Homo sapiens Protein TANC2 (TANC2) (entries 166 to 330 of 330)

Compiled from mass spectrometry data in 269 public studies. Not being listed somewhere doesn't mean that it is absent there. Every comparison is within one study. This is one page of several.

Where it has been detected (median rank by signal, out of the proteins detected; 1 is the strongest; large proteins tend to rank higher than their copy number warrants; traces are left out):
- HFFF-TERT fibroblasts (Homo sapiens with human cytomegalovirus); #5000 of 7300 (1 study)
- Huh7 cells; #5600 of 9000 (2 studies, 4500 to 6700)
- gastric cancer cell lines; #5100 of 7500 (1 study)
- iPSC-derived astrocytes (Homo sapiens with JC polyomavirus); #5200 of 7600 (1 study)
- BLM cells; #5400 of 7700 (1 study)
- iPSC-derived macrophages; #5900 of 9100 (1 study)
- SEM cells; #5600 of 8100 (1 study)
- iPSC-derived cardiomyocytes; #6600 of 11000 (1 study)
- T-REx-293 cells; #6200 of 8900 (1 study)
- head and neck squamous cell carcinoma tumor; #6400 of 9200 (1 study)

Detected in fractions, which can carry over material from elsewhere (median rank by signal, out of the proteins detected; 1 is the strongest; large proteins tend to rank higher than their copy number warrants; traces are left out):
- angular gyrus, sarkosyl-insoluble fraction; #380 of 7500 (1 study)
- cerebral cortex, sarkosyl-insoluble fraction; #320 of 1800 (1 study)
- cerebral cortex, synaptoneurosomes; #1100 of 5400 (1 study)
- A549 cells, early endosomes (Homo sapiens with Influenza A virus); #2200 of 7400 (1 study)

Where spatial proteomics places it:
- cytosol, including cytoskeleton (UniProt gives cell projection and dendritic spine); HCC827 cells, NCI-H322 cells, U251 cells
- nucleus (UniProt gives cell projection and dendritic spine); U2OS cells, CFBE41o- cells

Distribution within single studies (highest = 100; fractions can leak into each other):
- thyroid cancer cells 100, central nervous system cancer cell lines 98, pleura cancer cell lines 90, urinary tract cancer cells 81, down to bone cancer cell lines 35
- MCF7 cells 100, HCC1954 cells 85, LCC2 cells 56, SK-BR-3 cells 48, down to HCC1187 cells 30
- MCF7 cells 100, MDA-MB-157 cells 77, HCC1143 cells 53, BT-20 cells 48, down to CAL-51 cells 28
- MDA-MB-231 cells 100, HCC2157 cells 64, HCC1599 cells 47, SUM185PE cells 47, down to HCC1937 cells 35
- foreskin fibroblasts 100, embryoid bodies 39, induced pluripotent stem cells 27
- embryoid bodies 100, foreskin fibroblasts 99, embryonic stem cells 45
- A375 cells 100, SK-MEL-3 cells 46, SH-4 cells 46, SK-MEL-1 cells 39, down to G-361 cells 23
- NALM-6 cells 100, KARPAS-45 cells 98, HPB-ALL cells 98, P12-ICHIKAWA cells 92, down to COG-LL-394h cells 14
- COR-L24 cells 100, TT cells 34, KYSE-270 cells 12, SU.86.86 cells 8
- MCF7 cells 100, BLM cells 10, NCI-H1975 cells 9, A431 cells 9, down to K562 cells 4
- MIA PaCa-2 cells 100, PANC-1 cells 41, HPAC cells 16, SW1990 cells 8, down to AsPC-1 cells 2

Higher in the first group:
- vemurafenib (24 h) vs untreated [human A375 melanoma cells]: 1.5× (n=3)
- CR-1-31-B (10 nM, 36 h) vs DMSO [BRAF-inhibitor-resistant human A375R melanoma cells selected with PLX4032]: 2× (n=4)
- cortical organoids (IDMA medium) vs undifferentiated iPSCs [10-week cortical organoids differentiated from human induced pluripotent stem cells vs human induced pluripotent stem cells (UCLiOO017-A-1 line)]: quantified only in IDMA organoid (n=3)
- cortical organoids (BrainPhys medium) vs undifferentiated iPSCs [10-week cortical organoids differentiated from human induced pluripotent stem cells vs human induced pluripotent stem cells (UCLiOO017-A-1 line)]: quantified only in BrainPhys organoid (n=3)
- embryoid bodies vs iPSCs [embryoid bodies differentiated from human hi12 iPSCs vs human hi12 induced pluripotent stem cells]: 1.4× (n=3)
- embryoid body differentiation vs undifferentiated stem cells [embryoid bodies differentiated from human HS980 embryonic stem cells vs human HS980 embryonic stem cells]: 2.2× (n=3)
- YRDC knockdown vs control knockdown, both in high threonine medium [human GSC456 glioblastoma stem cells]: 1.3× (n=4)
- ATP5F1B knockout vs wild type [human HEK293 cells]: 1.8× (n=3)
- Ngn2-induced neurons (18 days) vs hiPSCs [human hiPSC-derived Ngn2-induced neurons vs human hiPSCs]: 43× (n=2)
- day 1 vs day 0 of neuronal differentiation [H9 human embryonic stem cells differentiating into induced neurons by NGN2 induction]: 2.8× (n=2)
- day 2 vs day 0 of neuronal differentiation [H9 human embryonic stem cells differentiating into induced neurons by NGN2 induction]: 3.2× (n=2)
- day 4 vs day 0 of neuronal differentiation [H9 human embryonic stem cells differentiating into induced neurons by NGN2 induction]: 4.2× (n=2)
- day 6 vs day 0 of neuronal differentiation [H9 human embryonic stem cells differentiating into induced neurons by NGN2 induction]: 4.8× (n=2); this study has 3 more such comparisons
- day 7 of neuronal induction vs undifferentiated iPSCs [human iPSC-derived cells carrying doxycycline-inducible NGN2, cultured feeder-free]: quantified only in Day 7 neurons (n=3)
- day 14 of neuronal induction vs undifferentiated iPSCs [human iPSC-derived cells carrying doxycycline-inducible NGN2, cultured feeder-free]: quantified only in Day 14 neurons (n=3)
- day 60 vs day 5 of maturation, wild type [human iPSC-derived cardiomyocytes]: 29× (n=3)
- day 60 vs day 5 of maturation, cTnC D65A mutant [human iPSC-derived cardiomyocytes]: quantified only in D65A day 60 flat (n=3)
- day 17 of differentiation vs day 0 [human induced pluripotent stem cells differentiated into keratinocytes in culture]: 4.3× (n=5)
- day 3 of neuronal differentiation vs undifferentiated iPSCs [human KOLF2.1J iPSCs differentiated into neurons in culture]: 11× (n=5)
- day 7 of neuronal differentiation vs undifferentiated iPSCs [human KOLF2.1J iPSCs differentiated into neurons in culture]: 28× (n=5)
- day 10 of neuronal differentiation vs undifferentiated iPSCs [human KOLF2.1J iPSCs differentiated into neurons in culture]: 40× (n=5)
- day 14 of neuronal differentiation vs undifferentiated iPSCs [human KOLF2.1J iPSCs differentiated into neurons in culture]: 49× (n=5); this study has 2 more such comparisons
- pitavastatin (24 h) vs DMSO, in BRAF-inhibitor resistant cells [human K029A melanoma cells]: 1.5× (n=3)
- day 15 of differentiation vs day 0, wild type [human LUHMES cells differentiated towards neurons in culture]: quantified only in WT day 15 (n=3)
- transformed M1B26 cells vs MCF10A cells [FACS-sorted green-labelled human M1B26 cells (transformed MCF10A derivative) vs FACS-sorted red-labelled human MCF10A breast epithelial cells]: 1.5× (n=5)
- TGF-β1 (10 days) vs untreated [human MCF10A cells]: 1.8× (n=2)
- FGF2 (24 h) vs control [human MCF-7 breast cancer cells]: 1.6× (n=3)
- palbociclib (7 days) vs DMSO, serum-free medium for the last 24 h [human MDA-MB-231 breast cancer cells]: 1.3× (n=3)
- FT709 (10 µM, 24 h) vs DMSO [human MiaPaCa-2 pancreatic cancer cells]: 1.9× (n=6)
- WEHI-092 (10 µM, 24 h) vs DMSO [human MiaPaCa-2 pancreatic cancer cells]: 2.9× (n=5)
- RMC-7977 (168 h) vs DMSO [human PANC-1 pancreatic cancer cells]: 1.7× (n=3)
- PC3 prostate cancer cells vs benign RWPE-1 cells, both in MEM [human PC3 prostate cancer cells vs human RWPE-1 benign prostate epithelial cells]: 5.3× (n=3)
- rosiglitazone vs DMSO (4 days) [in vitro differentiated human SGBS adipocytes]: 1.6× (n=4)
- 10 µM AKR1C1 inhibitor vs DMSO (4 days) [in vitro differentiated human SGBS adipocytes]: 1.5× (n=4)
- 10 µM TBBPS vs DMSO (4 days) [in vitro differentiated human SGBS adipocytes]: 1.6× (n=4)
- 10 µM TCBPS vs DMSO (4 days) [in vitro differentiated human SGBS adipocytes]: 1.6× (n=4); this study has 3 more such comparisons
- FT671 vs DMSO, undifferentiated [human SH-SY5Y neuroblastoma cells]: 2.3× (n=3)
- retinoic acid in 10% FBS for 6 days vs undifferentiated [human SH-SY5Y neuroblastoma cells]: 2.9× (n=3)
- retinoic acid then retinoic acid plus TPA in 10% FBS for 6 days vs undifferentiated [human SH-SY5Y neuroblastoma cells]: 3.4× (n=3)
- retinoic acid in 3% FBS for 6 days vs undifferentiated [human SH-SY5Y neuroblastoma cells]: 2.6× (n=3)
- retinoic acid then retinoic acid plus TPA in 3% FBS for 6 days vs undifferentiated [human SH-SY5Y neuroblastoma cells]: 3× (n=3)
- differentiation for 10 days vs undifferentiated, wild type [human SH-SY5Y neuroblastoma cells]: 2× (n=3)
- day 90 vs day 60 [intact dorsal forebrain-enriched telencephalic organoids grown from human H9 embryonic stem cells]: 1.4× (n=3)

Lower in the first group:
- riboflavin-deficient vs 1 µM riboflavin medium, 144 h [human A375 melanoma cells]: 1.8× (n=5)
- FBL knockdown vs scrambled control, 48 h [cultured human cells]: 1.7× (n=3)
- FBL knockdown vs scrambled control, 96 h [cultured human cells]: 1.9× (n=3)
- MG132 vs DMSO in cysteine-free medium [human HEK293T cells]: 1.6× (n=4)
- Torin2 (24 h) vs DMSO [human HMC3 microglial cells]: 1.8× (n=3)
- iPSC 201B7 vs parental dermal fibroblasts [human induced pluripotent stem cells 201B7 vs human dermal fibroblasts HDF1388 in culture]: quantified only in Fibroblasts (n=3)
- chronic BRAF-inhibitor resistant vs parental, both DMSO-treated [human K029A melanoma cells]: 2.2× (n=3)
- differentiation day 4 (96 h) vs proliferating myoblasts (day -1) [immortalized human KM155C25 skeletal muscle satellite cells]: 1.3× (n=3)
- large cell neuroendocrine carcinoma vs adenocarcinoma [early-stage non-small cell lung cancer tumours]: 1.4× (n=10)
- STARD7 shRNA knockdown vs control shRNA [human MCF7 breast cancer cells]: 3.5× (n=3)
- long-term estrogen-deprived (LTED) vs parental, both serum-starved and unstimulated [human MCF7 breast cancer cells]: 1.5× (n=3)
- actinomycin D (18 h) vs untreated [human MDA-MB-231 breast cancer cells]: 1.9× (n=5)
- 5 uM brequinar (24 h) vs DMSO [human PaTu-8988T pancreatic cancer cells]: 1.5× (n=3)
- 48 h after enzymatic dissociation vs undissociated monolayer [human induced pluripotent stem cell-derived retinal pigment epithelium monolayers]: 1.8× (n=3)
- H2O2 (60 min) vs untreated [chromatin fraction of human U2OS cells]: 1.7× (n=4)

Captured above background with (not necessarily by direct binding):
- MAP4K4-BioID2 (C-terminal fusion) pull-down vs BioID2 alone [streptavidin pull-downs of biotinylated proteins from human HEK-293T cells expressing BioID2]: 7.4× (n=3)
- BioID2-MAP4K4 (N-terminal fusion) pull-down vs BioID2 alone [streptavidin pull-downs of biotinylated proteins from human HEK-293T cells expressing BioID2]: 5.7× (n=3)
- PRICKLE2 miniTurboID vs miniTurboID alone [streptavidin pull-downs of biotinylated proteins from human HEK293 T-REx cells expressing miniTurboID-V5]: 11× (n=5)
- PRICKLE3 miniTurboID vs miniTurboID alone [streptavidin pull-downs of biotinylated proteins from human HEK293 T-REx cells expressing miniTurboID-V5]: 4.3× (n=5)
- GFP-PRICKLE1 pull-down vs GFP alone [anti-GFP pull-downs from human MDA-MB-231 breast cancer cells stably expressing GFP or GFP-PRICKLE1]: quantified only in GFP-PRICKLE1 (n=2)
- MX2-TurboID fusion vs TurboID released from MX2 (T2A control), both infected with HSV-1 [streptavidin pull-downs of biotinylated proteins from human U87-MG cells expressing doxycycline-induced MX2 constructs with TurboID]: quantified only in MX2 HSV-1 (n=4)

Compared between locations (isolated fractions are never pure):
- late vs early endosomes, infected without amphotericin B [Homo sapiens A549 cells]: 2.7× lower (n=3)
- heparin cation exchange peak vs protein extract [guanidine-HCl extracts of thoracic aortic aneurysm tissue from patients]: 5.6× higher (n=4)
- density fraction 4 (endo-lysosomal-enriched EVs) vs fraction 1 (plasma membrane-enriched EVs) [extracellular vesicles isolated by density gradient from postmortem brain tissue of individuals with Alzheimer's disease]: 2.2× higher (n=8)
- density fraction 8 vs fraction 1 [extracellular vesicles isolated by density gradient from postmortem brain tissue of individuals with Alzheimer's disease]: 2.3× higher (n=5)
- FOXJ1-positive vs FOXJ1-negative epithelium [laser-microdissected epithelial cells from human fallopian tube lesions and high-grade serous carcinoma]: 1.5× higher (n=25)
- fibroblasts vs iPSCs [Homo sapiens]: 3.7× higher (n=3)
- foreskin fibroblasts vs HS980 embryonic stem cells [Homo sapiens]: 2.2× higher (n=3)

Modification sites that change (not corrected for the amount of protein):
- S1442 phosphorylation (Q9HCD6): CT45 siRNA vs control siRNA, carboplatin [human 59M ovarian cancer cells]: 3.2× higher (n=4)
- S1442 phosphorylation (Q9HCD6): cisplatin for 24 h vs untreated, V5 control cells [human OVCAR5 ovarian cancer cells]: 2.1× higher (n=4)
- S1442 phosphorylation (Q9HCD6): cisplatin for 24 h vs untreated, V5-CT45 cells [human OVCAR5 ovarian cancer cells]: 2.2× higher (n=4)
- S1442 phosphorylation (Q9HCD6): 10 µM L41 (72 h) vs untreated [human U251 glioblastoma cells]: 1.9× lower (n=4)
- S1445 phosphorylation (Q9HCD6): 10% serum (10 min) vs untreated [human BT-474 cells]: 49× higher (n=4)
- S1445 phosphorylation (Q9HCD6): 10% serum (10 min) vs untreated [human MIA PaCa-2 cells]: 720× higher (n=4)
- S1446 phosphorylation (Q9HCD6): 10% serum (10 min) vs untreated [human cardiac myocytes (HCM) in culture]: 160× higher (n=4)
- S1458 phosphorylation (Q9HCD6): 10% serum (10 min) vs untreated [human DLD-1 cells]: 2× higher (n=4)
- S1458 phosphorylation (Q9HCD6): MRTX1257 (24 h) vs DMSO [human NCI-H358 lung cancer cells]: 1.4× lower (n=4)
- S1458 phosphorylation (Q9HCD6): 10% serum (10 min) vs untreated [human HaCaT cells]: 63× higher (n=4)
- S1458 phosphorylation (Q9HCD6): 10 µM L41 (72 h) vs untreated [human U251 glioblastoma cells]: 2× lower (n=4)
- S1476 phosphorylation (Q9HCD6): MRTX1257 (24 h) vs DMSO [human NCI-H358 lung cancer cells]: 1.3× lower (n=4)
- S1476 phosphorylation (Q9HCD6): vvDD-IL2 vaccinia virus infection vs mock [human PANC-1 pancreatic carcinoma cells]: 1.8× lower (n=4)
- S1476 phosphorylation (Q9HCD6): copanlisib plus subasumstat (24 h) vs vehicle control (24 h) [human pancreatic ductal adenocarcinoma cells]: 1.8× lower (n=3)
- S1476 phosphorylation (Q9HCD6): kinase-dead DYRK1A(K188R)-SFB vs wild-type DYRK1A-SFB overexpression [human RPE-1 retinal pigment epithelial cells]: 1.3× lower (n=4)
- S1476 phosphorylation (Q9HCD6): 4 days vs 0 min of differentiation [human pluripotent stem cells differentiating into cerebral organoids]: 2.1× higher (n=4)
- S1476 phosphorylation (Q9HCD6): 8 days vs 0 min of differentiation [human pluripotent stem cells differentiating into cerebral organoids]: 3.5× higher (n=4)
- S1476 phosphorylation (Q9HCD6): MRTX1257 (24 h) vs DMSO [human SW837 colorectal cancer cells]: 1.6× lower (n=4)
- S1517 phosphorylation (Q9HCD6): cisplatin for 24 h vs untreated, V5 control cells [human OVCAR5 ovarian cancer cells]: quantified only in V5 cisplatin 24h (n=4)
- S1530 phosphorylation (Q9HCD6): 10% serum (10 min) vs untreated [human BT-474 cells]: 8× lower (n=4)
- S1530 phosphorylation (Q9HCD6): 10% serum (10 min) vs untreated [human HaCaT cells]: 5.4× lower (n=4)
- S1530 phosphorylation (Q9HCD6): MRTX1257 (24 h) vs DMSO [human MIA PaCa-2 pancreatic cancer cells]: 1.7× higher (n=4)
- S1530 phosphorylation (Q9HCD6): 10% serum (10 min) vs untreated [human MIA PaCa-2 cells]: 5.2× lower (n=4)
- S1530 phosphorylation (Q9HCD6): 10% serum (10 min) vs untreated [human ML-1 cells]: 47× lower (n=4)
- S1530 and/or S1534 phosphorylation (Q9HCD6): nifedipine vs DMSO control [human cardiac organoids derived from pluripotent stem cells in culture]: 8.6× higher (n=4)
- S1530 and/or S1534 phosphorylation (Q9HCD6): 10 µM L41 (72 h) vs untreated [human U251 glioblastoma cells]: 2× lower (n=4)
- S1534 phosphorylation (Q9HCD6): 10% serum (10 min) vs untreated [human BT-474 cells]: 3.6× higher (n=4)
- S1545 phosphorylation (Q9HCD6): RICTOR shRNA vs scrambled shRNA, both not irradiated [human ACHN kidney cancer cells with RICTOR shRNA vs human ACHN kidney cancer cells with scrambled shRNA]: 1.9× lower (n=4)
- S1545 phosphorylation (Q9HCD6): tamoxifen-resistant (TAMR) vs parental, both serum-starved and unstimulated [human MCF7 breast cancer cells]: 6.3× lower (n=3)
- S1560 phosphorylation (Q9HCD6): FGF4 (1 h) vs untreated [human MCF-7 breast cancer cells]: 2.7× lower (n=3)
- S1560 phosphorylation (Q9HCD6): 4 days vs 0 min of differentiation [human pluripotent stem cells differentiating into cerebral organoids]: 2.8× higher (n=4)
- S1560 phosphorylation (Q9HCD6): 8 days vs 0 min of differentiation [human pluripotent stem cells differentiating into cerebral organoids]: 4.4× higher (n=4)
- S1560 phosphorylation (Q9HCD6): hypoxia and glucose deprivation vs normoxia and glucose-replete [human T24 bladder cancer cells]: 2.3× lower (n=3)
- S1579 phosphorylation (Q9HCD6): 500 nM HSND80 (24 h) vs DMSO [human MDA-MB-231 breast cancer cells]: 2.1× lower (n=4)
- S1663 phosphorylation (Q9HCD6): 10% serum (10 min) vs untreated [human ML-1 cells]: 9.1× lower (n=4)
- S169 phosphorylation (Q9HCD6): 10% serum (10 min) vs untreated [human cardiac myocytes (HCM) in culture]: 2.4× lower (n=4)
- S169 phosphorylation (Q9HCD6): Salmonella infection (30 min) vs uninfected [human HCT116 cells]: 1.7× higher (n=3)
- S169 and/or T171 phosphorylation (Q9HCD6): 2 µM rosiglitazone vs solvent control [differentiated human SGBS adipocytes at day 12]: 1.9× lower (n=4)
- S1722 phosphorylation (Q9HCD6): 10% serum (10 min) vs untreated [human BT-474 cells]: 4.7× lower (n=4)
- S1740 phosphorylation (Q9HCD6): Salmonella infection (30 min) vs uninfected [human HCT116 cells]: 2.6× higher (n=3)
- S1740 phosphorylation (Q9HCD6): 10% serum (10 min) vs untreated [human ML-1 cells]: 1.8× higher (n=4)
- S1744 phosphorylation (Q9HCD6): 10% serum (10 min) vs untreated [human cardiac myocytes (HCM) in culture]: 12× lower (n=4)
- S1744 phosphorylation (Q9HCD6): 10% serum (10 min) vs untreated [human HaCaT cells]: 11× lower (n=4)
- S1744 phosphorylation (Q9HCD6): 10% serum (10 min) vs untreated [human ML-1 cells]: 18× lower (n=4)
- S1824 phosphorylation (Q9HCD6): cisplatin for 24 h vs untreated, V5-CT45 cells [human OVCAR5 ovarian cancer cells]: 3.1× higher (n=4)
- S1827 phosphorylation (Q9HCD6): 10% serum (10 min) vs untreated [human DLD-1 cells]: 15× higher (n=4)
- S1827 phosphorylation (Q9HCD6): 10% serum (10 min) vs untreated [human ML-1 cells]: 2× higher (n=4)
- S1977 phosphorylation (Q9HCD6): vvDD-IL2 vaccinia virus infection vs mock [human PANC-1 pancreatic carcinoma cells]: 1.4× lower (n=4)
- S22 phosphorylation (Q9HCD6): MRTX1257 (24 h) vs DMSO [human NCI-H358 lung cancer cells]: 2.9× lower (n=4)
- S22 phosphorylation (Q9HCD6): monkeypox virus infection (12 h) vs mock [human foreskin fibroblast HFF-1 cells]: 3.3× higher (n=5)
- S22 phosphorylation (Q9HCD6): EGF 5 nM (10 min) vs unstimulated in TAMR cells [human MCF7 breast cancer cells]: 19× higher (n=3)
- S22 phosphorylation (Q9HCD6): MRTX1257 (24 h) vs DMSO [human MIA PaCa-2 pancreatic cancer cells]: 1.9× lower (n=4)
- S235 phosphorylation (Q9HCD6): monkeypox virus infection (12 h) vs mock [human foreskin fibroblast HFF-1 cells]: quantified only in mock 12 h (n=5)
- S235 phosphorylation (Q9HCD6): 10% serum (10 min) vs untreated [human ML-1 cells]: 2.8× lower (n=4)
- S238 phosphorylation (Q9HCD6): monkeypox virus infection (24 h) vs mock [human foreskin fibroblast HFF-1 cells]: quantified only in mock 24 h (n=5)
- S254 phosphorylation (Q9HCD6): 10% serum (10 min) vs untreated [human ML-1 cells]: 1.7× lower (n=4)
- S294 phosphorylation (Q9HCD6): MRTX1257 (24 h) vs DMSO [human NCI-H358 lung cancer cells]: 1.3× higher (n=4)
- S294 phosphorylation (Q9HCD6): MRTX1257 (24 h) vs DMSO [human MIA PaCa-2 pancreatic cancer cells]: 1.6× higher (n=4)
- S400 and/or S404 phosphorylation (Q9HCD6): PIM3 overexpression vs control [human liver cancer cells]: 1.8× lower (n=3)
- S404 phosphorylation (Q9HCD6): 10 µM L41 (72 h) vs untreated [human U251 glioblastoma cells]: 1.9× lower (n=4)
- S5 phosphorylation (Q9HCD6): HBSS starvation (1 h) vs fed DMEM [human A549 cells]: 1.8× higher (n=6)
- S5 phosphorylation (Q9HCD6): 10% serum (10 min) vs untreated [human ML-1 cells]: 3.3× lower (n=4)
- T434 phosphorylation (Q9HCD6): 10% serum (10 min) vs untreated [human cardiac myocytes (HCM) in culture]: 2.1× lower (n=4)
- T434 phosphorylation (Q9HCD6): 10% serum (10 min) vs untreated [human DLD-1 cells]: 93× lower (n=4)
- T434 phosphorylation (Q9HCD6): 10% serum (10 min) vs untreated [human HaCaT cells]: 2.4× lower (n=4)
- T434 phosphorylation (Q9HCD6): 2 µM rosiglitazone vs solvent control [differentiated human SGBS adipocytes at day 12]: 1.6× lower (n=4)
- T434 phosphorylation (Q9HCD6): differentiated adipocytes (solvent) vs preadipocytes [differentiated human SGBS adipocytes at day 12 vs human SGBS preadipocytes]: 2.1× higher (n=4)